## Zymomonas mobilis ZMO1826, Nitrogenase iron-molybdenum cofactor biosynthesis protein NifE

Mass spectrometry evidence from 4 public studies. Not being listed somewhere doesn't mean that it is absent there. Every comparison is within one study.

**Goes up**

- minimal vs rich medium, anaerobic, stationary phase — Zymomonas mobilis ZM4 cells grown in minimal medium with glucose vs Zymomonas mobilis ZM4 cells grown in rich medium with glucose — quantified only in MMG anaerobic stationary (n=3)
- ammonium-limited shift to N2 fixation (2 h) vs ammonium-replete control at 2 h — anaerobic minimal-medium cultures of Zymomonas mobilis ZM4 grown on glucose — 7.2x (n=2)
- 6 h vs first sample during ammonium-limited shift to N2 fixation — anaerobic minimal-medium cultures of Zymomonas mobilis ZM4 grown on glucose — 6.3x (n=3)

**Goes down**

- oxygen exposure for 30 min vs anaerobic time zero — Zymomonas mobilis ZM4 cultures in minimal glucose medium — 1.5x (n=3)
- oxygen exposure for 60 min vs anaerobic time zero — Zymomonas mobilis ZM4 cultures in minimal glucose medium — 4.2x (n=3)
- oxygen exposure for 120 min vs anaerobic time zero — Zymomonas mobilis ZM4 cultures in minimal glucose medium — 11x (n=3)
- 15 mM NH4Cl added for 60 min vs N2-fixing control without ammonium — anaerobic minimal-medium cultures of Zymomonas mobilis ZM4 grown on glucose — 1.7x (n=2)
- 15 mM NH4Cl added for 120 min vs N2-fixing control without ammonium — anaerobic minimal-medium cultures of Zymomonas mobilis ZM4 grown on glucose — 2.7x (n=2)
- 25% hydrolysate vs minimal medium — Zymomonas mobilis ZM4 cultures grown anaerobically — quantified only in Minimal medium (n=3)
- 100% hydrolysate vs minimal medium — Zymomonas mobilis ZM4 cultures grown anaerobically — quantified only in Minimal medium (n=3)